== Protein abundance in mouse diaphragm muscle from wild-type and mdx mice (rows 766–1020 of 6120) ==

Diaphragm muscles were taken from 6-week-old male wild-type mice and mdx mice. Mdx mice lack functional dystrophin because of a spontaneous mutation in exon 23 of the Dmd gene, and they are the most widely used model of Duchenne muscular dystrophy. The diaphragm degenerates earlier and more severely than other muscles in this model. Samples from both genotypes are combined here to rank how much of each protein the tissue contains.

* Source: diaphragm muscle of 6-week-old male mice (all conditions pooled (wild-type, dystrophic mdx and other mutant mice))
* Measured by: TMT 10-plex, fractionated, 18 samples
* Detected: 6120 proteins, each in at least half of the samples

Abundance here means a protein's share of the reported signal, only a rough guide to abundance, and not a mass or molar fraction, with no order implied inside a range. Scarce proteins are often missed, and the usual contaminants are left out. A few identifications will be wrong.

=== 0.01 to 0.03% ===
* Abce1
* Abcf1
* Abcf2
* Ablim1
* Ablim2
* Acad8
* Acadsb
* Ace
* Aco1
* Acot9/Acot10
* Adk
* Adprhl1
* Afdn
* Agpat3
* Ak3
* Akap1
* Akt2
* Ank2
* Anxa7
* Ap2a1
* Ap2a2
* Ap2m1
* Apeh
* Apoe
* As3mt
* Atl2
* Atxn10
* Atxn2
* Bcat2
* Bdh1
* Blmh
* Caprin1
* Cbr1
* Cdc42bpb
* Cdh13
* Cdv3
* Cfb
* Clasp1
* Clic4
* Cltb
* Clu
* Cndp2
* Col1a1
* Copg1
* Cops2
* Coro1a
* Coro1c
* Cox6c
* Cspg4
* Csrp1
* Ctnnd1
* Ctsb
* Cul4a
* Cyb5r1
* Cyfip1
* Dbt
* Dctn2
* Ddah1
* Ddx19a
* Dhrs4
* Dnaja3
* Dnajc11
* Dnpep
* Dpysl3
* Dync1i2
* Dync1li1
* Eci2
* Eef1b
* Eftud2
* Eif2s3x
* Eif3h
* Eif3j1/Eif3j2
* Eif3l
* Eif5
* Eml1
* Epb41
* Ephx1
* Ephx2
* Esd
* F13a1
* F2
* Fabp5
* Fahd1
* Fam162a
* Fech
* Flii
* Flot2
* G6pdx
* Gart
* Gda
* Gimap4
* Gmpr
* Gpd1l
* Gpt
* Gpx4
* Grpel1
* Gspt1/Gspt2
* Gstp1
* H1-0
* H2-D1
* Hars1
* Hibadh
* Hmcn2
* Hmgb1
* Hmgb2
* Hnrnpc
* Hnrnpd
* Hnrnpdl
* Hnrnpf
* Hsd17b10
* Hsd17b4
* Hspa4l
* Ilf3
* Ilk
* Ipo7
* Itga6
* Jph2
* Jsrp1
* Klhl31
* Krt19
* Krt8
* Kyat3
* Lars1
* Lasp1
* Lgals3
* Lima1
* Lims1
* Lrpap1
* Ltbp4
* Magohb/Magoh
* Mapt
* Mars1
* Mccc2
* Me3
* Mecp2
* Micu1
* Mtdh
* Mybph
* Myl6
* Mylk
* Mylk2
* Nae1
* Nap1l4
* Napa
* Ndufa2
* Ndufa7
* Ndufb11
* Ndufb8
* Ndufs4
* Ndufs6
* Ndufv3
* Nefl
* Niban1
* Nid2
* Nomo1
* Nploc4
* Nsf
* Oat
* Osbp
* Otub1
* P4ha1
* Pafah1b1
* Pakap
* Pcbp1
* Pcmt1
* Pgam1
* Pgm2
* Pgp
* Phkb
* Plcl1
* Plin1
* Plin3
* Ppfibp1
* Ppif
* Ppp5c
* Prelp
* Prmt1
* Prpf8
* Psmd13
* Ptges2
* Ptms
* Ptpn11
* Pygb
* Rab11b/Rab11a
* Rab2a
* Rad23a
* Ran
* Rap1b
* Rbmxl1
* Rcn1
* Rcn2
* Rcn3
* Rhoa
* Rnpep
* Rpl10/Rpl10l
* Rpl10a
* Rpl13
* Rpl13a
* Rpl23a
* Rps13
* Rps17
* Rps6ka3
* Rps9
* Rsu1
* RTRAF
* Ruvbl2
* S100a10
* Sacm1l
* Samhd1
* Septin7
* Serpina1d
* Serpinf1
* Set
* Sf3a1
* Sf3b3
* Sh3glb1
* Skt
* Slc16a1
* Slc25a24
* Slc4a1
* Slk
* Smarca5
* Smarcc2
* Snrnp70
* Snrpd2
* Spg7
* Srp68
* Srpra
* Srsf1
* Stac3
* Stat3
* Suclg1
* Sugt1
* Syne2
* Synpo
* Tbc1d4
* Thbs1
* Tmod1
* Top1
* Trim28
* Trip10
* Tubb2a
* Txnl1
* Txnrd1
* Uaca
* Ubap2l
* Ube2m
* Uchl3/Uchl4
* Upf1
* Uqcrq
* Usp14
* Usp4
* Vwa5a
* Wars1
* Xdh